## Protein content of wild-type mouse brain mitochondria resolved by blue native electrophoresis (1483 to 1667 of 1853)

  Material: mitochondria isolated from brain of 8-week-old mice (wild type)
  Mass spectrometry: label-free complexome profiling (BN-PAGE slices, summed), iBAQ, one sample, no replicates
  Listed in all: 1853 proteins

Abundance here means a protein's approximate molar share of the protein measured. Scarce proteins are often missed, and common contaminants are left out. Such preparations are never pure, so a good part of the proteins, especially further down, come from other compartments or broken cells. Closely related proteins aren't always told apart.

| gene name | accession | name | amount (ppm) | usual location |
| --- | --- | --- | --- | --- |
| Lamp1 | P11438 | Lysosome-associated membrane glycoprotein 1 | 1.5 | lysosome and endosome membrane |
| Map6 | Q7TSJ2 | Microtubule-associated protein 6 | 1.5 | cytoplasm and cytoskeleton |
| Slc30a1 | Q60738 | Proton-coupled zinc antiporter SLC30A1 | 1.5 | cell membrane and basolateral cell membrane |
| Impa1 | O55023 | Inositol monophosphatase 1 | 1.5 | cytoplasm |
| Abhd6 | Q8R2Y0 | Monoacylglycerol lipase ABHD6 | 1.5 | late endosome membrane and lysosome |
| Ttyh3 | Q6P5F7 | Protein tweety homolog 3 | 1.5 | cell membrane |
| Dctn4 | Q8CBY8 | Dynactin subunit 4 | 1.4 | cytoplasm and cytoskeleton |
| Prkcb | P68404 | Protein kinase C beta type | 1.4 | cytoplasm and nucleus |
| Ptdss1 | Q99LH2 | Phosphatidylserine synthase 1 | 1.4 | endoplasmic reticulum |
| Serpina1e | Q00898 | Alpha-1-antitrypsin 1-5 | 1.4 | secreted |
| Nars2 | Q8BGV0 | Asparaginyl-tRNA synthetase | 1.4 | mitochondrion |
| Eif1 | P48024 | Eukaryotic translation initiation factor 1 | 1.4 | cytoplasm |
| Wasf1 | Q8R5H6 | Actin-binding protein WASF1 | 1.4 | cytoplasm and cytoskeleton |
| Csnk2a1 | Q60737 | Casein kinase II subunit alpha | 1.4 | nucleus |
| Ptpra | P18052 | Receptor-type tyrosine-protein phosphatase alpha | 1.4 | cell membrane and cell junction |
| Epb41l3 | D0VYV6 | Erythrocyte membrane protein band 4.1 like 3 | 1.4 |  |
| Stxbp5l | Q5DQR4 | Syntaxin-binding protein 5-like | 1.4 | cytoplasm and cell membrane |
| Tsn | Q62348 | Translin | 1.4 | cytoplasm and nucleus |
| Dync1li2 | Q6PDL0 | Cytoplasmic dynein 1 light intermediate chain 2 | 1.3 | cytoplasm and cytoskeleton |
| Rimoc1 | Q8BR90 | RAB7A-interacting MON1-CCZ1 complex subunit 1 | 1.3 | cytoplasm and cytosol |
| Ass1 | P16460 | Argininosuccinate synthase | 1.3 | cytoplasm and cytosol |
| Pak1/Pak3 | O88643 | Serine/threonine-protein kinase PAK 1 | 1.3 | cytoplasm and cell junction |
| Ube2k | P61087 | Ubiquitin-conjugating enzyme E2 K | 1.3 | cytoplasm |
| Pigt | Q8BXQ2 | GPI-anchor transamidase component PIGT | 1.3 | endoplasmic reticulum |
| Septin9 | Q80UG5 | Septin-9 | 1.3 | cytoplasm and cytoskeleton |
| Atp8a2 | P98200 | Phospholipid-transporting ATPase IB | 1.3 | membrane and Golgi |
| Svop | Q8BFT9 | Synaptic vesicle 2-related protein | 1.3 | cytoplasmic vesicle and secretory vesicle |
| Npc1 | O35604 | NPC intracellular cholesterol transporter 1 | 1.3 | late endosome membrane and lysosome |
| Wdr7 | Q920I9 | WD repeat-containing protein 7 | 1.3 |  |
| Adcy2 | Q80TL1 | Adenylate cyclase type 2 | 1.3 | membrane and cell membrane |
| Omp | Q64288 | Olfactory marker protein | 1.3 | cytoplasm |
| Sec24c | G3X972 | SEC24 homolog C, COPII coat complex component | 1.3 |  |
| Ide | Q9JHR7 | Insulin-degrading enzyme | 1.3 | cytoplasm and cytosol |
| Lrrc8a | Q80WG5 | Volume-regulated anion channel subunit LRRC8A | 1.3 | cell membrane and lysosome |
| Mrps25 | Q9D125 | Small ribosomal subunit protein mS25 | 1.2 | mitochondrion |
| Nsfl1c | Q9CZ44 | NSFL1 cofactor p47 | 1.2 | nucleus and Golgi |
| Prrt2 | E9PUL5 | Proline-rich transmembrane protein 2 | 1.2 | cell membrane and presynaptic cell membrane |
| Flad1 | Q8R123 | FAD synthase | 1.2 | cytoplasm |
| Adcy5 | P84309 | Adenylate cyclase type 5 | 1.2 | cell membrane and cell projection |
| Twf1 | Q91YR1 | Twinfilin-1 | 1.2 | cytoplasm and cytoskeleton |
| Ppp5c | Q60676 | Serine/threonine-protein phosphatase 5 | 1.2 | nucleus and cytoplasm |
| Selenoo | Q9DBC0 | Protein adenylyltransferase SelO, mitochondrial | 1.2 | mitochondrion |
| Cbr3 | Q8K354 | Carbonyl reductase [NADPH] 3 | 1.2 | cytoplasm |
| Ctnna2 | Q61301 | Catenin alpha-2 | 1.2 | cell membrane and cytoplasm |
| Cacna1e | Q61290 | Voltage-dependent R-type calcium channel subunit alpha-1E | 1.2 | membrane |
| Psmd11 | Q8BG32 | 26S proteasome non-ATPase regulatory subunit 11 | 1.2 |  |
| Entpd5 | Q9WUZ9 | Ectonucleoside triphosphate diphosphohydrolase 5 | 1.2 | endoplasmic reticulum and secreted |
| Lrpap1 | P55302 | Alpha-2-macroglobulin receptor-associated protein | 1.2 | rough endoplasmic reticulum lumen and endoplasmic reticulum |
| Scai | Q8C8N2 | Protein SCAI | 1.2 | membrane and nucleus |
| Tpd52l2 | Q9CYZ2 | Tumor protein D54 | 1.2 |  |
| Sri | Q6P069 | Sorcin | 1.2 | cytoplasm and sarcoplasmic reticulum membrane |
| Slc4a8 | Q8JZR6 | Electroneutral sodium bicarbonate exchanger 1 | 1.2 | cell membrane and apical cell membrane |
| Fdx1 | P46656 | Adrenodoxin, mitochondrial | 1.2 | mitochondrion |
| Mrps11 | Q9DCA2 | Small ribosomal subunit protein uS11m | 1.2 | mitochondrion |
| Ppm1e | Q80TL0 | Protein phosphatase 1E | 1.1 | nucleus and cytoplasm |
| Psmd13 | Q9WVJ2 | 26S proteasome non-ATPase regulatory subunit 13 | 1.1 |  |
| Bola1 | Q9D8S9 | BolA-like protein 1 | 1.1 | mitochondrion |
| Serpinh1 | P19324 | Serpin H1 | 1.1 | endoplasmic reticulum |
| Rps3 | P62908 | Small ribosomal subunit protein uS3 | 1.1 | cytoplasm and nucleus |
| Dync1li1 | Q8R1Q8 | Cytoplasmic dynein 1 light intermediate chain 1 | 1.1 | cytoplasm and chromosome |
| Sh3bgrl3 | Q91VW3 | SH3 domain-binding glutamic acid-rich-like protein 3 | 1.1 | cytoplasm and cytosol |
| Cyria | Q8BHZ0 | CYFIP-related Rac1 interactor A | 1.1 | membrane |
| Ttc19 | Q8CC21 | Tetratricopeptide repeat protein 19, mitochondrial | 1.1 | mitochondrion |
| Ogt | Q8CGY8 | UDP-N-acetylglucosamine--peptide N-acetylglucosaminyltransferase 110 kDa subunit | 1.1 | cytoplasm and nucleus |
| Elmod2 | Q8BGF6 | ELMO domain-containing protein 2 | 1.1 |  |
| Ptp4a2 | O70274 | Protein tyrosine phosphatase type IVA 2 | 1.1 | cell membrane and early endosome |
| Polr2h | Q923G2 | DNA-directed RNA polymerases I, II, and III subunit RPABC3 | 1.1 | nucleus and nucleolus |
| Ephx1 | Q9D379 | Epoxide hydrolase 1 | 1.1 | microsome membrane and endoplasmic reticulum |
| Psmd1 | Q3TXS7 | 26S proteasome non-ATPase regulatory subunit 1 | 1.1 |  |
| Dpp3 | Q99KK7 | Dipeptidyl peptidase 3 | 1.1 | cytoplasm and cytosol |
| Snx27 | Q3UHD6 | Sorting nexin-27 | 1.1 | early endosome membrane and cytoplasm |
| Ccdc90b | Q8C3X2 | Coiled-coil domain-containing protein 90B, mitochondrial | 1.1 | mitochondrion |
| Clcn3 | P51791 | H(+)/Cl(-) exchange transporter 3 | 1.1 | cytoplasmic vesicle and secretory vesicle membrane |
| Ephb2/Ephb1 | P54763 | Ephrin type-B receptor 2 | 1.1 | cell membrane and cell projection |
| Cse1l | Q9ERK4 | Exportin-2 | 1.1 | cytoplasm and nucleus |
| Eif6 | O55135 | Eukaryotic translation initiation factor 6 | 1.1 | cytoplasm and nucleus |
| Lyrm1 | Q9CQB7 | LYR motif-containing protein 1 | 1.1 |  |
| Mrps9 | Q9D7N3 | Small ribosomal subunit protein uS9m | 1 | mitochondrion |
| Hnrnph1/Hnrnph2 | O35737 | Heterogeneous nuclear ribonucleoprotein H | 1 | nucleus and nucleoplasm |
| Plxna2 | P70207 | Plexin-A2 | 1 | cell membrane |
| Diras1 | Q91Z61 | GTP-binding protein Di-Ras1 | 1 | cell membrane |
| Tapt1 | Q4VBD2 | Transmembrane anterior posterior transformation protein 1 | 1 | cytoplasm and cytoskeleton |
| Psen1 | P49769 | Presenilin-1 | 1 | endoplasmic reticulum and Golgi |
| Nckipsd | Q9ESJ4 | NCK-interacting protein with SH3 domain | 1 | nucleus |
| Lamp2 | P17047 | Lysosome-associated membrane glycoprotein 2 | 0.99 | lysosome and endosome membrane |
| Mtif2 | Q91YJ5 | Translation initiation factor IF-2, mitochondrial | 0.99 | mitochondrion |
| Avl9 | Q80U56 | Late secretory pathway protein AVL9 homolog | 0.97 | recycling endosome and membrane |
| Aco1 | P28271 | Cytoplasmic aconitate hydratase | 0.97 | cytoplasm and cytosol |
| Gfer | P56213 | FAD-linked sulfhydryl oxidase ALR | 0.95 | mitochondrion |
| Camk2b | P28652 | Calcium/calmodulin-dependent protein kinase type II subunit beta | 0.95 | cytoplasm and cytoskeleton |
| Ppme1 | Q8BVQ5 | Protein phosphatase methylesterase 1 | 0.94 |  |
| Cndp2 | Q9D1A2 | Cytosolic non-specific dipeptidase | 0.93 | cytoplasm |
| Rpl23 | P62830 | Large ribosomal subunit protein uL14 | 0.93 | cytoplasm |
| Coa5 | Q99M07 | Cytochrome c oxidase assembly factor 5 | 0.93 |  |
| Rbbp9 | O88851 | Serine hydrolase RBBP9 | 0.92 |  |
| Gpt2 | Q8BGT5 | Alanine aminotransferase 2 | 0.92 |  |
| Lnpep | Q8C129 | Leucyl-cystinyl aminopeptidase | 0.91 | cell membrane and endomembrane system |
| Psap | Q61207 | Prosaposin | 0.91 | secreted and lysosome |
| Dnaja2 | Q9QYJ0 | DnaJ homolog subfamily A member 2 | 0.9 | membrane |
| Vps45 | P97390 | Vacuolar protein sorting-associated protein 45 | 0.9 | Golgi and endosome membrane |
| Slc7a2 | P18581 | Cationic amino acid transporter 2 | 0.9 | cell membrane |
| Hnrnpa0 | Q9CX86 | Heterogeneous nuclear ribonucleoprotein A0 | 0.89 | nucleus |
| Prep | Q9QUR6 | Prolyl endopeptidase | 0.89 | cytoplasm |
| Mfn1 | Q811U4 | Mitofusin-1 | 0.89 | mitochondrion |
| Rabggtb | P53612 | Geranylgeranyl transferase type-2 subunit beta | 0.89 |  |
| Serac1 | Q3U213 | Protein SERAC1 | 0.89 | mitochondrion and endoplasmic reticulum |
| Mrps24 | Q9CQV5 | Small ribosomal subunit protein uS3m | 0.89 | mitochondrion |
| Dao | P18894 | D-amino-acid oxidase | 0.88 | peroxisome and cytoplasm |
| Dhrs7 | Q9CXR1 | Dehydrogenase/reductase SDR family member 7 | 0.87 | endoplasmic reticulum |
| Aldh1a1 | P24549 | Aldehyde dehydrogenase 1A1 | 0.86 | cytoplasm and cytosol |
| Ndufaf1 | Q9CWX2 | Complex I intermediate-associated protein 30, mitochondrial | 0.85 | mitochondrion |
| Trpv2 | Q9WTR1 | Transient receptor potential cation channel subfamily V member 2 | 0.84 | cell membrane and cytoplasm |
| Tigar | Q8BZA9 | Fructose-2,6-bisphosphatase TIGAR | 0.83 | cytoplasm and nucleus |
| Ap3m2/Ap3m1 | Q8R2R9 | AP-3 complex subunit mu-2 | 0.81 | Golgi and cytoplasmic vesicle membrane |
| Clpx | Q9JHS4 | ATP-dependent clpX-like chaperone, mitochondrial | 0.8 | mitochondrion |
| Pex14 | Q9R0A0 | Peroxisomal membrane protein PEX14 | 0.8 | peroxisome |
| Mto1 | Q923Z3 | 5-taurinomethyluridine-[tRNA] synthase subunit MTO1, mitochondrial | 0.8 | mitochondrion |
| Rhog | P84096 | Rho-related GTP-binding protein RhoG | 0.8 | cell membrane |
| Thop1 | Q8C1A5 | Thimet oligopeptidase | 0.79 | cytoplasm |
| Eloc | P83940 | Elongin-C | 0.78 | nucleus |
| Tbcd | Q8BYA0 | Tubulin-specific chaperone D | 0.77 | cell junction and tight junction |
| Eea1 | Q8BL66 | Early endosome antigen 1 | 0.77 | cytoplasm and early endosome membrane |
| Add2 | Q9QYB8 | Beta-adducin | 0.77 | cytoplasm and cytoskeleton |
| Pdcd5 | P56812 | Programmed cell death protein 5 | 0.77 |  |
| Psph | Q99LS3 | Phosphoserine phosphatase | 0.76 | cytoplasm and cytosol |
| Hdlbp | Q8VDJ3 | Vigilin | 0.76 | cytoplasm and nucleus |
| Sec61a2/Sec61a1 | Q9JLR1 | Protein transport protein Sec61 subunit alpha isoform 2 | 0.76 | endoplasmic reticulum |
| Lias | Q99M04 | Lipoyl synthase, mitochondrial | 0.75 | mitochondrion |
| Acy1 | Q99JW2 | Aminoacylase-1 | 0.75 | cytoplasm |
| Sgsm1 | Q8BPQ7 | Small G protein signaling modulator 1 | 0.74 | Golgi and cytoplasm |
| Ap3b2 | Q9JME5 | AP-3 complex subunit beta-2 | 0.74 | cytoplasmic vesicle and clathrin-coated vesicle membrane |
| Irgm1 | Q60766 | Immunity-related GTPase family M protein 1 | 0.74 | Golgi and cell membrane |
| Aldh1l2 | Q8K009 | Mitochondrial 10-formyltetrahydrofolate dehydrogenase | 0.73 | mitochondrion |
| Kif5c | P28738 | Kinesin heavy chain isoform 5C | 0.72 | cytoplasm and cytoskeleton |
| Cops5 | O35864 | COP9 signalosome complex subunit 5 | 0.72 | cytoplasm and cytosol |
| Pigs | Q6PD26 | GPI-anchor transamidase component PIGS | 0.71 | endoplasmic reticulum |
| Mipep | A6H611 | Mitochondrial intermediate peptidase | 0.7 | mitochondrion |
| Klc1 | O88447 | Kinesin light chain 1 | 0.7 | cell projection and growth cone |
| Ache | P21836 | Acetylcholinesterase | 0.69 | synapse and secreted |
| Ntrk2 | P15209 | BDNF/NT-3 growth factors receptor | 0.68 | cell membrane and endosome membrane |
| Grm8 | P47743 | Metabotropic glutamate receptor 8 | 0.68 | cell membrane |
| Sparcl1 | P70663 | SPARC-like protein 1 | 0.67 | secreted and extracellular space |
| Fhl1 | P97447 | Four and a half LIM domains protein 1 | 0.67 | cytoplasm and nucleus |
| Emc2 | Q9CRD2 | ER membrane protein complex subunit 2 | 0.67 | endoplasmic reticulum |
| Vac14 | Q80WQ2 | Protein VAC14 homolog | 0.67 | endosome membrane and microsome membrane |
| Anxa3 | O35639 | Annexin A3 | 0.67 |  |
| Pip5k1c | O70161 | Phosphatidylinositol 4-phosphate 5-kinase type-1 gamma | 0.67 | cell membrane and endomembrane system |
| Slc23a2 | Q9EPR4 | Solute carrier family 23 member 2 | 0.66 | cell membrane |
| Rap1gap | A2ALS5 | Rap1 GTPase-activating protein 1 | 0.65 | Golgi |
| Pdp2 | Q504M2 | [Pyruvate dehydrogenase [acetyl-transferring]]-phosphatase 2, mitochondrial | 0.64 | mitochondrion |
| Ank2 | S4R2F3 | Ankyrin 2, brain | 0.64 |  |
| Scarb2 | O35114 | Lysosome membrane protein 2 | 0.63 | lysosome |
| Cat | P24270 | Catalase | 0.63 | peroxisome |
| Tbc1d15 | Q9CXF4 | TBC1 domain family member 15 | 0.62 | cytoplasm |
| Fars2 | Q99M01 | Phenylalanine--tRNA ligase, mitochondrial | 0.62 | mitochondrion |
| Cask | O70589 | Peripheral plasma membrane protein CASK | 0.61 | nucleus and cytoplasm |
| Fam234b | Q8BYI8 | Protein FAM234B | 0.61 | membrane and Golgi |
| Snph | Q80U23 | Syntaphilin | 0.59 | membrane and synapse |
| Vps33b | P59016 | Vacuolar protein sorting-associated protein 33B | 0.59 | late endosome membrane and lysosome |
| Agl | F8VPN4 | Glycogen debranching enzyme | 0.58 |  |
| Cygb | Q9CX80 | Cytoglobin | 0.57 | cytoplasm and nucleus |
| Acsl3/Acsl4 | Q9CZW4 | Fatty acid CoA ligase Acsl3 | 0.57 | mitochondrion and peroxisome |
| Usp9x | P70398 | Ubiquitin carboxyl-terminal hydrolase 9X | 0.57 | cytoplasm and cytosol |
| Map1a | Q9QYR6 | Microtubule-associated protein 1A | 0.56 | cytoplasm and cytoskeleton |
| Mrps7 | Q80X85 | Small ribosomal subunit protein uS7m | 0.56 | mitochondrion |
| Pi4ka | E9Q3L2 | Phosphatidylinositol 4-kinase alpha | 0.56 | cytoplasm and cell membrane |
| Mcat | Q8R3F5 | Malonyl-CoA-acyl carrier protein transacylase, mitochondrial | 0.55 | mitochondrion |
| Mrps5 | Q99N87 | Small ribosomal subunit protein uS5m | 0.55 | mitochondrion |
| Bola2 | Q8BGS2 | BolA-like protein 2 | 0.54 | cytoplasm and nucleus |
| Lrp1b | Q9JI18 | Low-density lipoprotein receptor-related protein 1B | 0.54 | membrane |
| Cdc37 | Q61081 | Hsp90 co-chaperone Cdc37 | 0.54 | cytoplasm |
| Rab4a | P56371 | Ras-related protein Rab-4A | 0.53 | membrane and cytoplasm |
| Tiprl | Q8BH58 | TIP41-like protein | 0.53 | cytoplasm |
| Glrx2 | Q923X4 | Glutaredoxin-2, mitochondrial | 0.53 | mitochondrion and nucleus |
| Vps51 | Q3UVL4 | Vacuolar protein sorting-associated protein 51 homolog | 0.52 | Golgi and recycling endosome |
| Cnpy4 | Q8BQ47 | Protein canopy homolog 4 | 0.51 | secreted |
| Scpep1 | Q920A5 | Retinoid-inducible serine carboxypeptidase | 0.51 | secreted |
| Emc1 | Q8C7X2 | ER membrane protein complex subunit 1 | 0.51 | endoplasmic reticulum |
| Rps6 | P62754 | Small ribosomal subunit protein eS6 | 0.5 | cytoplasm and nucleus |
| Wfs1 | P56695 | Wolframin | 0.49 | endoplasmic reticulum and cytoplasmic vesicle |
| Trmt10c | Q3UFY8 | tRNA methyltransferase 10 homolog C | 0.49 | mitochondrion |
| Kcnma1 | Q08460 | Calcium-activated potassium channel subunit alpha-1 | 0.48 | cell membrane |
| Nrxn3 | Q6P9K9 | Neurexin-3 | 0.48 | presynaptic cell membrane |
| Camk1d | Q8BW96 | Calcium/calmodulin-dependent protein kinase type 1D | 0.48 | cytoplasm and nucleus |
| Ptcd2 | Q8R3K3 | Pentatricopeptide repeat-containing protein 2, mitochondrial | 0.48 | mitochondrion |